== Polar metabolites in cell pellets of axenic Phaeodactylum tricornutum on day 6 of batch culture ==

Phaeodactylum tricornutum is a model marine diatom used in studies of algal biofuel production and algal–bacterial interactions. Cells from axenic cultures were pelleted 6 days after inoculation. They were then disrupted by freeze-drying and bead grinding, and the extract was cleaned up by solid-phase extraction. Metabolites were identified by HILIC LC-MS/MS in negative ion mode.

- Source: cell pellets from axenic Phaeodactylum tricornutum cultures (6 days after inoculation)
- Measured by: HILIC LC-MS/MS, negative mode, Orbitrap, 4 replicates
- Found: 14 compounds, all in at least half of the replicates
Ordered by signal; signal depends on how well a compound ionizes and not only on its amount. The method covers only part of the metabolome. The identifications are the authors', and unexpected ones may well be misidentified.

- Inosine
- Salicylic acid
- Phenylalanine
- Adenine
- Hypoxanthine
- Lumichrome
- Leucine or Norleucine
- Pterin
- Pantothenic acid
- 5-Hydroxyindoleacetic acid
- AMP
- Proline
- Dethiobiotin
- N-Acetyltryptophan

Purine nucleosides and bases (inosine, adenine, hypoxanthine) rank near the top alongside phenylalanine and salicylic acid.